## RpL12, 60S ribosomal protein L12, Drosophila melanogaster

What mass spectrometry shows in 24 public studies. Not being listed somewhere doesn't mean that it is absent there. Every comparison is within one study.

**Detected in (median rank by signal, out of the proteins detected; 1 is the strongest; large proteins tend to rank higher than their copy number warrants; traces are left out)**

- prepupa  rank 65 of 6900 (1 study)
- larva  rank 84 of 5100 (2 studies, 70 to 98)
- embryo  rank 130 of 1600 (1 study)
- whole body  rank 210 of 3100 (3 studies, 140 to 460)
- testis  rank 290 of 5700 (1 study)
- male accessory gland  rank 160 of 1500 (1 study)
- flight muscle  rank 210 of 2200 (1 study)
- S2R+ cells  rank 410 of 4200 (1 study)
- S2 cells (Drosophila melanogaster with Cricket paralysis virus)  rank 240 of 1400 (1 study)
- S2 cells  rank 240 of 1400 (1 study)
- trachea  rank 230 of 700 (1 study)
- head  rank 670 of 5300 (3 studies, 220 to 720)
- midgut  rank 370 of 1400 (3 studies, 310 to 480)
- female reproductive tract  rank 510 of 1700 (1 study)

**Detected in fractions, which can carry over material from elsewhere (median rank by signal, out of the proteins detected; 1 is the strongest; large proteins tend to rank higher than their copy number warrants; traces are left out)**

- L2-4 cells, chromatin  rank 38 of 3400 (1 study)
- embryo, nucleus  rank 49 of 3600 (1 study)
- Kc167 cells, nucleus  rank 100 of 3600 (1 study)
- L2-4 cells, membranes  rank 110 of 3900 (1 study)
- L2-4 cells, cytoplasm  rank 100 of 3300 (1 study)
- L2-4 cells, soluble nuclear extract  rank 110 of 3800 (1 study)
- L2-4 cells, final pellet  rank 130 of 3300 (1 study)
- S2 cells, lipid droplets  rank 150 of 4100 (1 study)
- embryo, nuclear matrix  rank 140 of 1300 (1 study)
- brain, mitochondria  rank 250 of 2000 (1 study)

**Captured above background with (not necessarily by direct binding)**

- GFP-Aub pull-down vs GFP alone — anti-GFP pull-downs from 0-2 h Drosophila melanogaster embryos expressing cytoplasmic GFP — 3.1× (n=4)
- GFP-Aub pull-down in oskar mutant embryos vs GFP alone — anti-GFP pull-downs from 0-2 h Drosophila melanogaster embryos expressing cytoplasmic GFP — 3.1× (n=4)
- Golgi Mgat2-TurboID vs cytosolic V5-TurboID labeling — NeutrAvidin pull-downs of biotinylated proteins from fat body of Drosophila melanogaster larvae 0 h after wing imaginal disc ablation — 2.3× (n=3)
- ER BirA*G3-ER vs cytosolic V5-TurboID labeling — NeutrAvidin pull-downs of biotinylated proteins from fat body of Drosophila melanogaster larvae 0 h after wing imaginal disc ablation — 2.1× (n=3)